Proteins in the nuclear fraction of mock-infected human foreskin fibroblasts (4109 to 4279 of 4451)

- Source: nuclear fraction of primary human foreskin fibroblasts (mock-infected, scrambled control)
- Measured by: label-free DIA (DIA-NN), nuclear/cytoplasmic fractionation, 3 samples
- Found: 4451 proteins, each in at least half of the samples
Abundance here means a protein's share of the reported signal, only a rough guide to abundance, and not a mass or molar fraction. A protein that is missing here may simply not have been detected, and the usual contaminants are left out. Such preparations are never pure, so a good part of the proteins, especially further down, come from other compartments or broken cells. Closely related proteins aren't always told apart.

| Gene | Accession | Protein | Amount (ppm) | Annotated in |
| --- | --- | --- | --- | --- |
| VPS13C | Q709C8 | Intermembrane lipid transfer protein VPS13C | 3.4 | mitochondrion and lipid droplet |
| GTF2H3 | Q13889 | General transcription factor IIH subunit 3 | 3.4 | nucleus |
| UBQLN4 | Q9NRR5 | Ubiquilin-4 | 3.4 | nucleus and cytoplasm |
| LARP4B | Q92615 | La-related protein 4B | 3.4 | cytoplasm and cytosol |
| NCAPG2 | Q86XI2 | Condensin-2 complex subunit G2 | 3.4 | nucleus |
| KDSR | Q06136 | 3-ketodihydrosphingosine reductase | 3.4 | endoplasmic reticulum |
| CDCP1 | Q9H5V8 | CUB domain-containing protein 1 | 3.4 | cell membrane and secreted |
| TTYH3 | Q9C0H2 | Protein tweety homolog 3 | 3.4 | cell membrane |
| DVL2 | O14641 | Segment polarity protein dishevelled homolog DVL-2 | 3.4 | cell membrane and cytoplasm |
| PON2 | Q15165 | Serum paraoxonase/arylesterase 2 | 3.4 | membrane |
| SLC8B1 | Q6J4K2 | Mitochondrial sodium/calcium exchanger protein | 3.4 | mitochondrion |
| STX10 | O60499 | Syntaxin-10 | 3.4 | Golgi |
| SLC25A17 | O43808 | Peroxisomal membrane protein PMP34 | 3.4 | cytoplasm and peroxisome |
| CEP131 | Q9UPN4 | Centrosomal protein of 131 kDa | 3.4 | cytoplasm and cytoskeleton |
| TRAPPC3 | O43617 | Trafficking protein particle complex subunit 3 | 3.4 | Golgi and endoplasmic reticulum |
| BICC1 | Q9H694 | Protein bicaudal C homolog 1 | 3.4 | cytoplasm |
| RALGAPA1 | Q6GYQ0 | Ral GTPase-activating protein subunit alpha-1 | 3.4 | cytoplasm and nucleus |
| NRP1 | O14786 | Neuropilin-1 | 3.3 | secreted and mitochondrion |
| ESCO2 | Q56NI9 | N-acetyltransferase ESCO2 | 3.3 | nucleus and chromosome |
| IDH3A | P50213 | Isocitrate dehydrogenase [NAD] subunit alpha, mitochondrial | 3.3 | mitochondrion |
| SLC20A1 | Q8WUM9 | Sodium-dependent phosphate transporter 1 | 3.3 | cell membrane |
| DYNLT1 | P63172 | Dynein light chain Tctex-type 1 | 3.3 | Golgi and cytoplasm |
| BCL9L | Q86UU0 | B-cell CLL/lymphoma 9-like protein | 3.3 | nucleus |
| EPM2AIP1 | Q7L775 | EPM2A-interacting protein 1 | 3.3 | endoplasmic reticulum |
| CLIP2 | Q9UDT6 | CAP-Gly domain-containing linker protein 2 | 3.3 | cytoplasm and cytoskeleton |
| SRP72 | O76094 | Signal recognition particle subunit SRP72 | 3.3 | cytoplasm and endoplasmic reticulum |
| CCDC90B | Q9GZT6 | Coiled-coil domain-containing protein 90B, mitochondrial | 3.3 | mitochondrion |
| PTPMT1 | Q8WUK0 | Phosphatidylglycerophosphatase and protein-tyrosine phosphatase 1 | 3.3 | mitochondrion |
| NDEL1 | Q9GZM8 | Nuclear distribution protein nudE-like 1 | 3.3 | cytoplasm and cytoskeleton |
| USP46 | P62068 | Ubiquitin carboxyl-terminal hydrolase 46 | 3.3 | cytoplasm |
| C2CD2 | Q9Y426 | C2 domain-containing protein 2 | 3.3 | membrane |
| ADCY9 | O60503 | Adenylate cyclase type 9 | 3.3 | cell membrane |
| NTNG1 | Q9Y2I2 | Netrin-G1 | 3.3 | cell membrane |
| SMAD2 | Q15796 | Mothers against decapentaplegic homolog 2 | 3.3 | cytoplasm and nucleus |
| NELFB | Q8WX92 | Negative elongation factor B | 3.3 | nucleus |
| LTV1 | Q96GA3 | Protein LTV1 homolog | 3.3 | cytoplasm |
| AEBP1 | Q8IUX7 | Adipocyte enhancer-binding protein 1 | 3.3 | secreted and cytoplasm |
| CENPH | Q9H3R5 | Centromere protein H | 3.2 | nucleus and chromosome |
| POMT1 | Q9Y6A1 | Protein O-mannosyl-transferase 1 | 3.2 | endoplasmic reticulum |
| CDCA7L | Q96GN5 | Cell division cycle-associated 7-like protein | 3.2 | cytoplasm and nucleus |
| NFATC4 | Q14934 | Nuclear factor of activated T-cells, cytoplasmic 4 | 3.2 | cytoplasm and nucleus |
| ITM2C | Q9NQX7 | Integral membrane protein 2C | 3.2 | lysosome and cell membrane |
| PARL | Q9H300 | Presenilin-associated rhomboid-like protein, mitochondrial | 3.2 | mitochondrion and nucleus |
| UAP1L1 | Q3KQV9 | UDP-N-acetylhexosamine pyrophosphorylase-like protein 1 | 3.2 |  |
| PTGR1 | Q14914 | Prostaglandin reductase 1 | 3.2 | cytoplasm |
| TBCB | Q99426 | Tubulin-folding cofactor B | 3.2 | cytoplasm and cytoskeleton |
| BROX | Q5VW32 | BRO1 domain-containing protein BROX | 3.2 | nucleus |
| ROR2 | Q01974 | Tyrosine-protein kinase transmembrane receptor ROR2 | 3.2 | cell membrane |
| GSPT2 | Q8IYD1 | Eukaryotic peptide chain release factor GTP-binding subunit ERF3B | 3.2 | cytoplasm |
| HMOX2 | P30519 | Heme oxygenase 2 | 3.2 | microsome membrane and endoplasmic reticulum |
| ALDH4A1 | P30038 | Delta-1-pyrroline-5-carboxylate dehydrogenase, mitochondrial | 3.2 | mitochondrion |
| UBXN7 | O94888 | UBX domain-containing protein 7 | 3.2 | nucleus |
| CLPX | O76031 | ATP-dependent clpX-like chaperone, mitochondrial | 3.1 | mitochondrion |
| PPP2R5E | Q16537 | Serine/threonine-protein phosphatase 2A 56 kDa regulatory subunit epsilon isoform | 3.1 | cytoplasm |
| DAGLB | Q8NCG7 | Diacylglycerol lipase-beta | 3.1 | cell membrane |
| CENPK | Q9BS16 | Centromere protein K | 3.1 | nucleus and chromosome |
| GAN | Q9H2C0 | Gigaxonin | 3.1 | cytoplasm and cytoskeleton |
| DAPK1 | P53355 | Death-associated protein kinase 1 | 3.1 | cytoplasm and cytoskeleton |
| BDKRB2 | P30411 | B2 bradykinin receptor | 3.1 | cell membrane |
| FOXK2 | Q01167 | Forkhead box protein K2 | 3.1 | nucleus and cytoplasm |
| NANS | Q9NR45 | N-acetylneuraminate-9-phosphate synthase | 3.1 |  |
| MAP1S | Q66K74 | Microtubule-associated protein 1S | 3.1 | nucleus and cytoplasm |
| AURKAIP1 | Q9NWT8 | Small ribosomal subunit protein mS38 | 3.1 | mitochondrion and nucleus |
| RASA2 | Q15283 | Ras GTPase-activating protein 2 | 3.1 | cytoplasm and perinuclear region |
| PRKAG1 | P54619 | 5'-AMP-activated protein kinase subunit gamma-1 | 3.1 |  |
| PIGN | O95427 | GPI ethanolamine phosphate transferase 1 | 3.1 | endoplasmic reticulum |
| CRIP2 | P52943 | Cysteine-rich protein 2 | 3.1 |  |
| ACTR10 | Q9NZ32 | Actin-related protein 10 | 3.1 | cytoplasm and cytoskeleton |
| MEX3D | Q86XN8 | RNA-binding protein MEX3D | 3 | cytoplasm and nucleus |
| CCDC66 | A2RUB6 | Coiled-coil domain-containing protein 66 | 3 | cytoplasm and cytoskeleton |
| ZNF830 | Q96NB3 | Zinc finger protein 830 | 3 | nucleus and chromosome |
| CNBP | P62633 | CCHC-type zinc finger nucleic acid binding protein | 3 | nucleus and cytoplasm |
| BAIAP2 | Q9UQB8 | BAR/IMD domain-containing adapter protein 2 | 3 | cytoplasm and membrane |
| PEX11B | O96011 | Peroxisomal membrane protein 11B | 3 | peroxisome |
| ZNF791 | Q3KP31 | Zinc finger protein 791 | 3 | nucleus |
| TMF1 | P82094 | TATA element modulatory factor | 3 | cytoplasm and nucleus |
| CASC3 | O15234 | Protein CASC3 | 3 | cytoplasm and perinuclear region |
| EPS8 | Q12929 | Epidermal growth factor receptor kinase substrate 8 | 3 | cytoplasm and cell cortex |
| TDRD3 | Q9H7E2 | Tudor domain-containing protein 3 | 3 | cytoplasm and nucleus |
| RASA1 | P20936 | Ras GTPase-activating protein 1 | 3 | cytoplasm |
| GGCT | O75223 | Gamma-glutamylcyclotransferase | 3 |  |
| CNNM4 | Q6P4Q7 | Metal transporter CNNM4 | 3 | cell membrane |
| LRRC14 | Q15048 | Leucine-rich repeat-containing protein 14 | 3 | cytoplasm |
| TOP3B | O95985 | DNA topoisomerase 3-beta-1 | 3 |  |
| TMEM259 | Q4ZIN3 | Membralin | 3 | endoplasmic reticulum |
| EZH2 | Q15910 | Histone-lysine N-methyltransferase EZH2 | 3 | nucleus |
| TEP1 | Q99973 | Telomerase protein component 1 | 3 | nucleus and chromosome |
| C3orf38 | Q5JPI3 | Uncharacterized protein C3orf38 | 2.9 |  |
| MON2 | Q7Z3U7 | Protein MON2 homolog | 2.9 | early endosome membrane |
| SLC25A40 | Q8TBP6 | Mitochondrial glutathione transporter SLC25A40 | 2.9 | mitochondrion |
| MARCKSL1 | P49006 | MARCKS-related protein | 2.9 | cytoplasm and cytoskeleton |
| SLC25A46 | Q96AG3 | Mitochondrial outer membrane protein SLC25A46 | 2.9 | mitochondrion |
| NCK1 | P16333 | SH2/SH3 adapter protein NCK1 | 2.9 | cytoplasm and endoplasmic reticulum |
| MRPL41 | Q8IXM3 | Large ribosomal subunit protein mL41 | 2.9 | mitochondrion |
| IDH3B | O43837 | Isocitrate dehydrogenase [NAD] subunit beta, mitochondrial | 2.9 | mitochondrion |
| BTBD2 | Q9BX70 | BTB/POZ domain-containing protein 2 | 2.9 | cytoplasm |
| TTLL12 | Q14166 | Tubulin--tyrosine ligase-like protein 12 | 2.9 | cytoplasm and midbody |
| KMT2B | Q9UMN6 | Histone-lysine N-methyltransferase 2B | 2.9 | nucleus |
| NDN | Q99608 | Necdin | 2.8 | perikaryon and nucleus |
| INIP | Q9NRY2 | SOSS complex subunit C | 2.8 | nucleus |
| SENP5 | Q96HI0 | Sentrin-specific protease 5 | 2.8 | nucleus and nucleolus |
| TOR1A | O14656 | Torsin-1A | 2.8 | endoplasmic reticulum and nucleus |
| WDR48 | Q8TAF3 | WD repeat-containing protein 48 | 2.8 | nucleus and cytoplasm |
| PCNX1 | Q96RV3 | Pecanex-like protein 1 | 2.8 | membrane |
| PUSL1 | Q8N0Z8 | tRNA pseudouridine synthase-like 1 | 2.8 |  |
| KCNN2 | Q9H2S1 | Small conductance calcium-activated potassium channel protein 2 | 2.8 | membrane and cytoplasm |
| FCHSD1 | Q86WN1 | F-BAR and double SH3 domains protein 1 | 2.8 | cytoplasm and perikaryon |
| ZNF888/ZNF28/ZNF468 | P0CJ79 | Zinc finger protein 888 | 2.8 | nucleus |
| VAC14 | Q08AM6 | Protein VAC14 homolog | 2.8 | endosome membrane and microsome membrane |
| PAFAH1B3 | Q15102 | Platelet-activating factor acetylhydrolase IB subunit alpha1 | 2.8 | cytoplasm |
| FNTA | P49354 | Protein farnesyltransferase/geranylgeranyltransferase type-1 subunit alpha | 2.7 |  |
| PNP | P00491 | Purine nucleoside phosphorylase | 2.7 | cytoplasm |
| ITCH | Q96J02 | E3 ubiquitin-protein ligase Itchy homolog | 2.7 | cell membrane and cytoplasm |
| ARAP1 | Q96P48 | Arf-GAP with Rho-GAP domain, ANK repeat and PH domain-containing protein 1 | 2.7 | cytoplasm and Golgi |
| BRI3BP | Q8WY22 | BRI3-binding protein | 2.7 | mitochondrion |
| BANP | Q8N9N5 | Protein BANP | 2.7 | nucleus and cytoplasm |
| TIMM17B | O60830 | Mitochondrial import inner membrane translocase subunit Tim17-B | 2.7 | mitochondrion |
| PTPA | Q15257 | Serine/threonine-protein phosphatase 2A activator | 2.7 | cytoplasm and nucleus |
| HSPA13 | P48723 | Heat shock 70 kDa protein 13 | 2.7 | microsome and endoplasmic reticulum |
| WRN | Q14191 | Bifunctional 3'-5' exonuclease/ATP-dependent helicase WRN | 2.7 | nucleus and nucleolus |
| USP24 | Q9UPU5 | Ubiquitin carboxyl-terminal hydrolase 24 | 2.7 |  |
| FBXW11 | Q9UKB1 | F-box/WD repeat-containing protein 11 | 2.7 | cytoplasm and nucleus |
| ITGB5 | P18084 | Integrin beta-5 | 2.7 | cell membrane |
| PRPF18 | Q99633 | Pre-mRNA-splicing factor 18 | 2.6 | nucleus |
| GEMIN6 | Q8WXD5 | Gem-associated protein 6 | 2.6 | nucleus and nucleoplasm |
| RABGEF1 | Q9UJ41 | Rab5 GDP/GTP exchange factor | 2.6 | cytoplasm and early endosome |
| FKBP15 | Q5T1M5 | FK506-binding protein 15 | 2.6 | cytoplasm and cell projection |
| FBXO3 | Q9UK99 | F-box only protein 3 | 2.6 | nucleus |
| PDE4DIP | Q5VU43 | Myomegalin | 2.6 | Golgi and cytoplasm |
| DHRS7 | Q9Y394 | Dehydrogenase/reductase SDR family member 7 | 2.6 | endoplasmic reticulum |
| PRORP | O15091 | Mitochondrial ribonuclease P catalytic subunit | 2.6 | mitochondrion |
| URI1 | O94763 | Unconventional prefoldin RPB5 interactor 1 | 2.6 | nucleus and cytoplasm |
| MNAT1 | P51948 | CDK-activating kinase assembly factor MAT1 | 2.6 | nucleus |
| ATAD5 | Q96QE3 | ATPase family AAA domain-containing protein 5 | 2.6 | nucleus |
| GTPBP1 | O00178 | GTP-binding protein 1 | 2.6 | cytoplasm |
| ENDOG | Q14249 | Endonuclease G, mitochondrial | 2.6 | mitochondrion |
| CENPL | Q8N0S6 | Centromere protein L | 2.6 | nucleus and chromosome |
| SETDB2 | Q96T68 | Histone-lysine N-methyltransferase SETDB2 | 2.6 | nucleus and chromosome |
| NEMP1 | O14524 | Nuclear envelope integral membrane protein 1 | 2.6 | nucleus |
| KATNB1 | Q9BVA0 | Katanin p80 WD40 repeat-containing subunit B1 | 2.6 | cytoplasm and cytoskeleton |
| GM2A | P17900 | Ganglioside GM2 activator | 2.5 | lysosome |
| TWNK | Q96RR1 | Twinkle mtDNA helicase | 2.5 | mitochondrion |
| NRAS/HRAS | P01111 | GTPase NRas | 2.5 | cell membrane and Golgi |
| RAB31 | Q13636 | Ras-related protein Rab-31 | 2.5 | Golgi and early endosome |
| TNFRSF10B | O14763 | Tumor necrosis factor receptor superfamily member 10B | 2.5 | membrane |
| KCMF1 | Q9P0J7 | E3 ubiquitin-protein ligase KCMF1 | 2.5 | cytoplasm and late endosome |
| MCRIP1 | C9JLW8 | Mapk-regulated corepressor-interacting protein 1 | 2.5 | nucleus and cytoplasm |
| MRPL44 | Q9H9J2 | Large ribosomal subunit protein mL44 | 2.5 | mitochondrion |
| KIF1C | O43896 | Kinesin-like protein KIF1C | 2.5 | cytoplasm and cytoskeleton |
| FLCN | Q8NFG4 | Folliculin | 2.5 | lysosome and cytoplasm |
| SARS1 | P49591 | Serine--tRNA ligase, cytoplasmic | 2.5 | cytoplasm and nucleus |
| GRB2 | P62993 | Growth factor receptor-bound protein 2 | 2.5 | nucleus and cytoplasm |
| TBCD | Q9BTW9 | Tubulin-specific chaperone D | 2.5 | cell junction and tight junction |
| CNOT2 | Q9NZN8 | CCR4-NOT transcription complex subunit 2 | 2.5 | cytoplasm and nucleus |
| SHC1 | P29353 | SHC-transforming protein 1 | 2.5 | cytoplasm and cell junction |
| LRRC7/ERBIN | Q96NW7 | Leucine-rich repeat-containing protein 7 | 2.5 | cytoplasm and postsynaptic density |
| ZBTB33 | Q86T24 | Transcriptional regulator Kaiso | 2.4 | nucleus and cytoplasm |
| GPS2 | Q13227 | G protein pathway suppressor 2 | 2.4 | nucleus and mitochondrion |
| ZNF444 | Q8N0Y2 | Zinc finger protein 444 | 2.4 | nucleus |
| TAOK3 | Q9H2K8 | Serine/threonine-protein kinase TAO3 | 2.4 | cytoplasm and cell membrane |
| SELENOS | Q9BQE4 | Selenoprotein S | 2.4 | endoplasmic reticulum and cytoplasm |
| KCNQ5 | Q9NR82 | Potassium voltage-gated channel subfamily KQT member 5 | 2.4 | cell membrane |
| PLSCR1 | O15162 | Phospholipid scramblase 1 | 2.4 | cell membrane and nucleus |
| KIFC1 | Q9BW19 | Kinesin-like protein KIFC1 | 2.4 | nucleus and cytoplasm |
| NSD2 | O96028 | Histone-lysine N-methyltransferase NSD2 | 2.4 | nucleus and chromosome |
| PYCR3 | Q53H96 | Pyrroline-5-carboxylate reductase 3 | 2.4 | cytoplasm |
| ARHGAP17 | Q68EM7 | Rho GTPase-activating protein 17 | 2.4 | membrane and cytoplasm |
| RNF121 | Q9H920 | E3 ubiquitin ligase RNF121 | 2.4 | endoplasmic reticulum |
| AGPAT1 | Q99943 | 1-acyl-sn-glycerol-3-phosphate acyltransferase alpha | 2.4 | endoplasmic reticulum |
| CREB1 | P16220 | Cyclic AMP-responsive element-binding protein 1 | 2.4 | nucleus |
| TNRC6B | Q9UPQ9 | Trinucleotide repeat-containing gene 6B protein | 2.4 | cytoplasm and p-body |